## Protein content of parental human TCCSUP bladder cancer cells (rows 1–238 of 2863)

TCCSUP is a human bladder carcinoma cell line derived from a high-grade tumour. The parental, drug-sensitive line was cultured in IMDM with 10% fetal bovine serum and no chemotherapy drugs. Whole-cell lysates were analysed by data-independent acquisition mass spectrometry. This line serves as the baseline for derivatives made resistant to gemcitabine, cisplatin or both.

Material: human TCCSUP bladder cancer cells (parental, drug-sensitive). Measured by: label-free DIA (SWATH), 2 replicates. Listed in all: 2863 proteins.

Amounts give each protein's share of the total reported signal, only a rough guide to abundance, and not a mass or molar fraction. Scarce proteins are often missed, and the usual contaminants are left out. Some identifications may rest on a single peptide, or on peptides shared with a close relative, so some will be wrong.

| Gene | Accession | Description | Abundance (%) | Found in |
| --- | --- | --- | --- | --- |
| MIF | P14174 | Macrophage migration inhibitory factor | 2.4 | 2/2 |
| TUBB4B | P68371 | Tubulin beta-4B chain | 1.5 | 2/2 |
| RPL22 | P35268 | Large ribosomal subunit protein eL22 | 1.2 | 2/2 |
| PFN1 | P07737 | Profilin-1 | 1.1 | 2/2 |
| H1-2 | P16403 | Histone H1.2 | 0.54 | 2/2 |
| ARPC5 | O15511 | Actin-related protein 2/3 complex subunit 5 | 0.53 | 2/2 |
| CSTB | P04080 | Cystatin-B | 0.46 | 2/2 |
| SNRPD2 | P62316 | Small nuclear ribonucleoprotein Sm D2 | 0.45 | 2/2 |
| H2AC21 | Q8IUE6 | Histone H2A type 2-B | 0.44 | 1/2 |
| RPL24 | P83731 | Large ribosomal subunit protein eL24 | 0.41 | 2/2 |
| HMGB1 | P09429 | High mobility group protein B1 | 0.37 | 2/2 |
| SRSF6 | Q13247 | Serine/arginine-rich splicing factor 6 | 0.35 | 2/2 |
| PGK1 | P00558 | Phosphoglycerate kinase 1 | 0.33 | 2/2 |
| RPS4X | P62701 | Small ribosomal subunit protein eS4, X isoform | 0.33 | 2/2 |
| EEF1B2 | P24534 | Elongation factor 1-beta | 0.32 | 2/2 |
| SUB1 | P53999 | Activated RNA polymerase II transcriptional coactivator p15 | 0.31 | 2/2 |
| RPL13A | P40429 | Large ribosomal subunit protein uL13 | 0.3 | 1/2 |
| RPS24 | P62847 | Small ribosomal subunit protein eS24 | 0.3 | 1/2 |
| TPT1 | P13693 | Translationally-controlled tumor protein | 0.27 | 2/2 |
| CLNS1A | P54105 | Methylosome subunit pICln | 0.27 | 2/2 |
| NME2 | P22392 | Nucleoside diphosphate kinase B | 0.27 | 2/2 |
| PTGES3 | Q15185 | Prostaglandin E synthase 3 | 0.26 | 2/2 |
| SNRPF | P62306 | Small nuclear ribonucleoprotein F | 0.25 | 2/2 |
| SH3BGRL3 | Q9H299 | SH3 domain-binding glutamic acid-rich-like protein 3 | 0.25 | 1/2 |
| LAMP1 | P11279 | Lysosome-associated membrane glycoprotein 1 | 0.25 | 2/2 |
| MMP14 | P50281 | Matrix metalloproteinase-14 | 0.24 | 2/2 |
| KHDRBS1 | Q07666 | KH domain-containing, RNA-binding, signal transduction-associated protein 1 | 0.24 | 2/2 |
| HNRNPM | P52272 | Heterogeneous nuclear ribonucleoprotein M | 0.24 | 2/2 |
| RPS25 | P62851 | Small ribosomal subunit protein eS25 | 0.24 | 2/2 |
| SRP14 | P37108 | Signal recognition particle 14 kDa protein | 0.23 | 2/2 |
| UBE2V1 | Q13404 | Ubiquitin-conjugating enzyme E2 variant 1 | 0.23 | 2/2 |
| RPLP0 | P05388 | Large ribosomal subunit protein uL10 | 0.22 | 2/2 |
| RPL19 | P84098 | Large ribosomal subunit protein eL19 | 0.22 | 2/2 |
| RPL30 | P62888 | Large ribosomal subunit protein eL30 | 0.22 | 2/2 |
| TPM2 | P07951 | Tropomyosin beta chain | 0.22 | 2/2 |
| HNRNPK | P61978 | Heterogeneous nuclear ribonucleoprotein K | 0.22 | 2/2 |
| RPL14 | P50914 | Large ribosomal subunit protein eL14 | 0.22 | 2/2 |
| RPL37A | P61513 | Large ribosomal subunit protein eL43 | 0.22 | 2/2 |
| RPL11 | P62913 | Large ribosomal subunit protein uL5 | 0.22 | 2/2 |
| RPS10 | P46783 | Small ribosomal subunit protein eS10 | 0.21 | 2/2 |
| RAN | P62826 | GTP-binding nuclear protein Ran | 0.2 | 2/2 |
| RPL27A | P46776 | Large ribosomal subunit protein uL15 | 0.2 | 2/2 |
| PTMS | P20962 | Parathymosin | 0.2 | 1/2 |
| SRSF7 | Q16629 | Serine/arginine-rich splicing factor 7 | 0.2 | 2/2 |
| SLC2A1 | P11166 | Solute carrier family 2, facilitated glucose transporter member 1 | 0.2 | 2/2 |
| EDF1 | O60869 | Endothelial differentiation-related factor 1 | 0.2 | 2/2 |
| PCNA | P12004 | Proliferating cell nuclear antigen | 0.2 | 2/2 |
| EEF1G | P26641 | Elongation factor 1-gamma | 0.19 | 2/2 |
| RPS15A | P62244 | Small ribosomal subunit protein uS8 | 0.19 | 2/2 |
| HSPE1 | P61604 | 10 kDa heat shock protein, mitochondrial | 0.19 | 2/2 |
| PLOD2 | O00469 | Procollagen-lysine,2-oxoglutarate 5-dioxygenase 2 | 0.19 | 2/2 |
| CFL1 | P23528 | Cofilin-1 | 0.18 | 2/2 |
| EEF1D | P29692 | Elongation factor 1-delta | 0.18 | 2/2 |
| PCBP1 | Q15365 | Poly(rC)-binding protein 1 | 0.18 | 2/2 |
| HNRNPL | P14866 | Heterogeneous nuclear ribonucleoprotein L | 0.18 | 2/2 |
| PABPC1 | P11940 | Polyadenylate-binding protein 1 | 0.18 | 2/2 |
| PTBP1 | P26599 | Polypyrimidine tract-binding protein 1 | 0.18 | 2/2 |
| RACK1 | P63244 | Small ribosomal subunit protein RACK1 | 0.17 | 2/2 |
| RPS26 | P62854 | Small ribosomal subunit protein eS26 | 0.17 | 2/2 |
| IQGAP2 | Q13576 | Ras GTPase-activating-like protein IQGAP2 | 0.17 | 2/2 |
| RPL31 | P62899 | Large ribosomal subunit protein eL31 | 0.17 | 2/2 |
| STMN1 | P16949 | Stathmin | 0.17 | 2/2 |
| TXNDC17 | Q9BRA2 | Thioredoxin domain-containing protein 17 | 0.17 | 2/2 |
| SERBP1 | Q8NC51 | SERPINE1 mRNA-binding protein 1 | 0.17 | 2/2 |
| RPS2 | P15880 | Small ribosomal subunit protein uS5 | 0.17 | 2/2 |
| RPL4 | P36578 | Large ribosomal subunit protein uL4 | 0.17 | 2/2 |
| CARHSP1 | Q9Y2V2 | Calcium-regulated heat-stable protein 1 | 0.17 | 2/2 |
| NUDT5 | Q9UKK9 | ADP-sugar pyrophosphatase | 0.16 | 2/2 |
| PFDN1 | O60925 | Prefoldin subunit 1 | 0.16 | 2/2 |
| ZNF207 | O43670 | BUB3-interacting and GLEBS motif-containing protein ZNF207 | 0.16 | 2/2 |
| RHOC | P08134 | Rho-related GTP-binding protein RhoC | 0.16 | 2/2 |
| EIF6 | P56537 | Eukaryotic translation initiation factor 6 | 0.15 | 2/2 |
| ELAVL1 | Q15717 | ELAV-like protein 1 | 0.15 | 2/2 |
| CCT8 | P50990 | T-complex protein 1 subunit theta | 0.15 | 2/2 |
| CRTAP | O75718 | Cartilage-associated protein | 0.15 | 2/2 |
| PSMB4 | P28070 | Proteasome subunit beta type-4 | 0.15 | 2/2 |
| RPS19 | P39019 | Small ribosomal subunit protein eS19 | 0.15 | 2/2 |
| ENO1 | P06733 | Alpha-enolase | 0.15 | 2/2 |
| NENF | Q9UMX5 | Neudesin | 0.15 | 2/2 |
| EIF1 | P41567 | Eukaryotic translation initiation factor 1 | 0.14 | 2/2 |
| RPS7 | P62081 | Small ribosomal subunit protein eS7 | 0.14 | 2/2 |
| DPY30 | Q9C005 | Protein dpy-30 homolog | 0.14 | 2/2 |
| RPL18A | Q02543 | Large ribosomal subunit protein eL20 | 0.14 | 2/2 |
| PRDX1 | Q06830 | Peroxiredoxin-1 | 0.14 | 2/2 |
| POLR2K | P53803 | DNA-directed RNA polymerases I, II, and III subunit RPABC4 | 0.14 | 1/2 |
| CDKAL1 | Q5VV42 | Threonylcarbamoyladenosine tRNA methylthiotransferase | 0.14 | 2/2 |
| S100A11 | P31949 | Protein S100-A11 | 0.14 | 1/2 |
| PSMB7 | Q99436 | Proteasome subunit beta type-7 | 0.14 | 2/2 |
| CAPZA1 | P52907 | F-actin-capping protein subunit alpha-1 | 0.14 | 2/2 |
| CBR1 | P16152 | Carbonyl reductase [NADPH] 1 | 0.14 | 2/2 |
| ANXA1 | P04083 | Annexin A1 | 0.14 | 2/2 |
| RBM14 | Q96PK6 | RNA-binding protein 14 | 0.14 | 2/2 |
| UBE2N | P61088 | Ubiquitin-conjugating enzyme E2 N | 0.14 | 2/2 |
| RPS12 | P25398 | Small ribosomal subunit protein eS12 | 0.13 | 2/2 |
| TBCA | O75347 | Tubulin-specific chaperone A | 0.13 | 2/2 |
| RPS3A | P61247 | Small ribosomal subunit protein eS1 | 0.13 | 2/2 |
| PHB2 | Q99623 | Prohibitin-2 | 0.13 | 2/2 |
| TXNDC12 | O95881 | Thioredoxin domain-containing protein 12 | 0.13 | 2/2 |
| PRDX4 | Q13162 | Peroxiredoxin-4 | 0.13 | 2/2 |
| ILF2 | Q12905 | Interleukin enhancer-binding factor 2 | 0.13 | 2/2 |
| SDC1 | P18827 | Syndecan-1 | 0.13 | 2/2 |
| FUS | P35637 | RNA-binding protein FUS | 0.13 | 2/2 |
| FAU | P62861 | Ubiquitin-like FUBI-ribosomal protein eS30 fusion protein | 0.13 | 2/2 |
| HSPB8 | Q9UJY1 | Heat shock protein beta-8 | 0.13 | 2/2 |
| PPP1R14B | Q96C90 | Protein phosphatase 1 regulatory subunit 14B | 0.13 | 2/2 |
| RPS18 | P62269 | Small ribosomal subunit protein uS13 | 0.13 | 2/2 |
| LSM3 | P62310 | U6 snRNA-associated Sm-like protein LSm3 | 0.13 | 2/2 |
| PFN2 | P35080 | Profilin-2 | 0.12 | 2/2 |
| RPL38 | P63173 | Large ribosomal subunit protein eL38 | 0.12 | 2/2 |
| RABL3 | Q5HYI8 | Rab-like protein 3 | 0.12 | 2/2 |
| VAT1 | Q99536 | Synaptic vesicle membrane protein VAT-1 homolog | 0.12 | 2/2 |
| SLC3A2 | P08195 | Amino acid transporter heavy chain SLC3A2 | 0.12 | 2/2 |
| HSPB1 | P04792 | Heat shock protein beta-1 | 0.12 | 2/2 |
| HSP90B1 | P14625 | Endoplasmin | 0.12 | 2/2 |
| PAFAH1B2 | P68402 | Platelet-activating factor acetylhydrolase IB subunit alpha2 | 0.12 | 2/2 |
| RPL35A | P18077 | Large ribosomal subunit protein eL33 | 0.12 | 2/2 |
| RPLP1 | P05386 | Large ribosomal subunit protein P1 | 0.12 | 2/2 |
| BOLA2 | Q9H3K6 | BolA-like protein 2 | 0.12 | 2/2 |
| CUTA | O60888 | Protein CutA | 0.12 | 2/2 |
| RPL12 | P30050 | Large ribosomal subunit protein uL11 | 0.12 | 2/2 |
| VBP1 | P61758 | Prefoldin subunit 3 | 0.12 | 2/2 |
| EBNA1BP2 | Q99848 | Probable rRNA-processing protein EBP2 | 0.11 | 2/2 |
| RPS3 | P23396 | Small ribosomal subunit protein uS3 | 0.11 | 2/2 |
| SUPT6H | Q7KZ85 | Transcription elongation factor SPT6 | 0.11 | 2/2 |
| CDK1 | P06493 | Cyclin-dependent kinase 1 | 0.11 | 2/2 |
| PSMA4 | P25789 | Proteasome subunit alpha type-4 | 0.11 | 2/2 |
| BANF1 | O75531 | Barrier-to-autointegration factor | 0.11 | 2/2 |
| RPL5 | P46777 | Large ribosomal subunit protein uL18 | 0.11 | 2/2 |
| HMGB2 | P26583 | High mobility group protein B2 | 0.11 | 2/2 |
| SF3B4 | Q15427 | Splicing factor 3B subunit 4 | 0.11 | 2/2 |
| ARPC4 | P59998 | Actin-related protein 2/3 complex subunit 4 | 0.11 | 2/2 |
| APRT | P07741 | Adenine phosphoribosyltransferase | 0.11 | 2/2 |
| HSPA5 | P11021 | Endoplasmic reticulum chaperone BiP | 0.11 | 2/2 |
| ANP32B | Q92688 | Acidic leucine-rich nuclear phosphoprotein 32 family member B | 0.11 | 2/2 |
| KPNA2 | P52292 | Importin subunit alpha-1 | 0.11 | 2/2 |
| PSMB6 | P28072 | Proteasome subunit beta type-6 | 0.11 | 2/2 |
| RPSA | P08865 | Small ribosomal subunit protein uS2 | 0.11 | 2/2 |
| NR2C2AP | Q86WQ0 | Nuclear receptor 2C2-associated protein | 0.11 | 2/2 |
| CDKN2A | P42771 | Cyclin-dependent kinase inhibitor 2A | 0.11 | 2/2 |
| TXNRD1 | Q16881 | Thioredoxin reductase 1, cytoplasmic | 0.11 | 2/2 |
| CACYBP | Q9HB71 | Calcyclin-binding protein | 0.11 | 2/2 |
| MDH1 | P40925 | Malate dehydrogenase, cytoplasmic | 0.11 | 2/2 |
| PPP5C | P53041 | Serine/threonine-protein phosphatase 5 | 0.11 | 2/2 |
| CHMP5 | Q9NZZ3 | Charged multivesicular body protein 5 | 0.1 | 2/2 |
| CDK4 | P11802 | Cyclin-dependent kinase 4 | 0.1 | 1/2 |
| SFPQ | P23246 | Splicing factor, proline- and glutamine-rich | 0.1 | 2/2 |
| RPS8 | P62241 | Small ribosomal subunit protein eS8 | 0.1 | 2/2 |
| PFDN2 | Q9UHV9 | Prefoldin subunit 2 | 0.1 | 2/2 |
| RANBP1 | P43487 | Ran-specific GTPase-activating protein | 0.1 | 2/2 |
| HSPBP1 | Q9NZL4 | Hsp70-binding protein 1 | 0.1 | 2/2 |
| UBR5 | O95071 | E3 ubiquitin-protein ligase UBR5 | 0.1 | 2/2 |
| NACA4P | Q9BZK3 | Putative nascent polypeptide-associated complex subunit alpha-like protein | 0.1 | 2/2 |
| RPL34 | P49207 | Large ribosomal subunit protein eL34 | 0.099 | 1/2 |
| SLC38A2 | Q96QD8 | Sodium-coupled neutral amino acid symporter 2 | 0.099 | 2/2 |
| ALDOA | P04075 | Fructose-bisphosphate aldolase A | 0.099 | 2/2 |
| UFM1 | P61960 | Ubiquitin-fold modifier 1 | 0.099 | 2/2 |
| GRB2 | P62993 | Growth factor receptor-bound protein 2 | 0.098 | 2/2 |
| RPS9 | P46781 | Small ribosomal subunit protein uS4 | 0.098 | 2/2 |
| PSMA2 | P25787 | Proteasome subunit alpha type-2 | 0.098 | 2/2 |
| UBE2A | P49459 | Ubiquitin-conjugating enzyme E2 A | 0.098 | 2/2 |
| RPL27 | P61353 | Large ribosomal subunit protein eL27 | 0.098 | 2/2 |
| MME | P08473 | Neprilysin | 0.097 | 2/2 |
| SOD1 | P00441 | Superoxide dismutase [Cu-Zn] | 0.097 | 2/2 |
| ICAM1 | P05362 | Intercellular adhesion molecule 1 | 0.097 | 2/2 |
| FKBP1A | P62942 | Peptidyl-prolyl cis-trans isomerase FKBP1A | 0.096 | 2/2 |
| TPI1 | P60174 | Triosephosphate isomerase | 0.096 | 2/2 |
| TRMT112 | Q9UI30 | Multifunctional methyltransferase subunit TRM112-like protein | 0.095 | 2/2 |
| CHMP4A | Q9BY43 | Charged multivesicular body protein 4a | 0.095 | 2/2 |
| CSTF2 | P33240 | Cleavage stimulation factor subunit 2 | 0.094 | 2/2 |
| RPS20 | P60866 | Small ribosomal subunit protein uS10 | 0.094 | 2/2 |
| NEDD8 | Q15843 | Ubiquitin-like protein NEDD8 | 0.094 | 2/2 |
| TRA2B | P62995 | Transformer-2 protein homolog beta | 0.094 | 2/2 |
| RAB7A | P51149 | Ras-related protein Rab-7a | 0.094 | 2/2 |
| LSM12 | Q3MHD2 | Protein LSM12 | 0.093 | 2/2 |
| RPL29 | P47914 | Large ribosomal subunit protein eL29 | 0.092 | 1/2 |
| MYL6 | P60660 | Myosin light polypeptide 6 | 0.092 | 2/2 |
| H4C1 | P62805 | Histone H4 | 0.092 | 2/2 |
| FARSA | Q9Y285 | Phenylalanine--tRNA ligase alpha subunit | 0.092 | 2/2 |
| LMNA | P02545 | Prelamin-A/C | 0.092 | 2/2 |
| TNPO1 | Q92973 | Transportin-1 | 0.091 | 2/2 |
| EIF3J | O75822 | Eukaryotic translation initiation factor 3 subunit J | 0.091 | 2/2 |
| CKB | P12277 | Creatine kinase B-type | 0.091 | 2/2 |
| PQBP1 | O60828 | Polyglutamine-binding protein 1 | 0.091 | 2/2 |
| DDX47 | Q9H0S4 | Probable ATP-dependent RNA helicase DDX47 | 0.09 | 2/2 |
| PSMD14 | O00487 | 26S proteasome non-ATPase regulatory subunit 14 | 0.09 | 2/2 |
| UBA1 | P22314 | Ubiquitin-like modifier-activating enzyme 1 | 0.09 | 2/2 |
| EIF5A | P63241 | Eukaryotic translation initiation factor 5A-1 | 0.09 | 2/2 |
| P2RX1 | P51575 | P2X purinoceptor 1 | 0.089 | 1/2 |
| RCC1 | P18754 | Regulator of chromosome condensation | 0.089 | 2/2 |
| TPM3 | P06753 | Tropomyosin alpha-3 chain | 0.089 | 2/2 |
| GCLM | P48507 | Glutamate--cysteine ligase regulatory subunit | 0.089 | 2/2 |
| TUBA4A | P68366 | Tubulin alpha-4A chain | 0.089 | 2/2 |
| HNRNPU | Q00839 | Heterogeneous nuclear ribonucleoprotein U | 0.089 | 2/2 |
| C11orf98 | E9PRG8 | Uncharacterized protein C11orf98 | 0.089 | 2/2 |
| GDF15 | Q99988 | Growth/differentiation factor 15 | 0.089 | 2/2 |
| UBE2M | P61081 | NEDD8-conjugating enzyme Ubc12 | 0.088 | 2/2 |
| HMOX1 | P09601 | Heme oxygenase 1 | 0.088 | 2/2 |
| PA2G4 | Q9UQ80 | Proliferation-associated protein 2G4 | 0.088 | 2/2 |
| TUBB2B | Q9BVA1 | Tubulin beta-2B chain | 0.087 | 2/2 |
| PRDX6 | P30041 | Peroxiredoxin-6 | 0.086 | 2/2 |
| GLRX3 | O76003 | Glutaredoxin-3 | 0.086 | 2/2 |
| NAA50 | Q9GZZ1 | N-alpha-acetyltransferase 50 | 0.086 | 2/2 |
| MYDGF | Q969H8 | Myeloid-derived growth factor | 0.085 | 2/2 |
| SAR1A | Q9NR31 | Small COPII coat GTPase SAR1A | 0.085 | 2/2 |
| ALDH1A1 | P00352 | Aldehyde dehydrogenase 1A1 | 0.085 | 2/2 |
| JPT2 | Q9H910 | Jupiter microtubule associated homolog 2 | 0.085 | 2/2 |
| EIF3I | Q13347 | Eukaryotic translation initiation factor 3 subunit I | 0.085 | 2/2 |
| EMG1 | Q92979 | Ribosomal RNA small subunit methyltransferase NEP1 | 0.085 | 2/2 |
| RUVBL2 | Q9Y230 | RuvB-like 2 | 0.084 | 2/2 |
| ANXA10 | Q9UJ72 | Annexin A10 | 0.084 | 2/2 |
| SMARCB1 | Q12824 | SWI/SNF-related matrix-associated actin-dependent regulator of chromatin subfamily B member 1 | 0.084 | 2/2 |
| PSMB3 | P49720 | Proteasome subunit beta type-3 | 0.084 | 2/2 |
| EEF2 | P13639 | Elongation factor 2 | 0.084 | 2/2 |
| POLR2L | P62875 | DNA-directed RNA polymerases I, II, and III subunit RPABC5 | 0.084 | 2/2 |
| DYNLRB1 | Q9NP97 | Dynein light chain roadblock-type 1 | 0.084 | 2/2 |
| SLAIN2 | Q9P270 | SLAIN motif-containing protein 2 | 0.083 | 2/2 |
| HSP90AA1 | P07900 | Heat shock protein HSP 90-alpha | 0.083 | 2/2 |
| PAICS | P22234 | Bifunctional phosphoribosylaminoimidazole carboxylase/phosphoribosylaminoimidazole succinocarboxamide synthetase | 0.082 | 2/2 |
| DDX5 | P17844 | Probable ATP-dependent RNA helicase DDX5 | 0.082 | 2/2 |
| LGALS1 | P09382 | Galectin-1 | 0.082 | 2/2 |
| NPM3 | O75607 | Nucleoplasmin-3 | 0.082 | 2/2 |
| SQSTM1 | Q13501 | Sequestosome-1 | 0.082 | 2/2 |
| PSMC6 | P62333 | 26S proteasome regulatory subunit 10B | 0.081 | 2/2 |
| RPS6 | P62753 | Small ribosomal subunit protein eS6 | 0.081 | 2/2 |
| KHSRP | Q92945 | Far upstream element-binding protein 2 | 0.08 | 2/2 |
| CLTA | P09496 | Clathrin light chain A | 0.08 | 2/2 |
| PPP1CC | P36873 | Serine/threonine-protein phosphatase PP1-gamma catalytic subunit | 0.08 | 2/2 |
| TFG | Q92734 | Protein TFG | 0.08 | 2/2 |
| STUB1 | Q9UNE7 | E3 ubiquitin-protein ligase CHIP | 0.08 | 2/2 |
| XRCC5 | P13010 | X-ray repair cross-complementing protein 5 | 0.08 | 2/2 |
| DNPH1 | O43598 | 5-hydroxymethyl-dUMP N-hydrolase | 0.079 | 2/2 |
| RPL7A | P62424 | Large ribosomal subunit protein eL8 | 0.079 | 2/2 |
| CCT6A | P40227 | T-complex protein 1 subunit zeta | 0.079 | 2/2 |
| EXOSC1 | Q9Y3B2 | Exosome complex component CSL4 | 0.079 | 2/2 |
| PACSIN2 | Q9UNF0 | Protein kinase C and casein kinase substrate in neurons protein 2 | 0.079 | 2/2 |
| PEBP1 | P30086 | Phosphatidylethanolamine-binding protein 1 | 0.079 | 2/2 |
| BUB3 | O43684 | Mitotic checkpoint protein BUB3 | 0.079 | 2/2 |
| RPL36 | Q9Y3U8 | Large ribosomal subunit protein eL36 | 0.079 | 2/2 |

Alongside ribosomal proteins, histones and splicing factors, the top of the list holds the glucose transporter SLC2A1, the glycolytic enzyme PGK1 and the membrane protease MMP14. Epithelial keratins are not among the most abundant proteins here, in line with the less epithelial character of this line.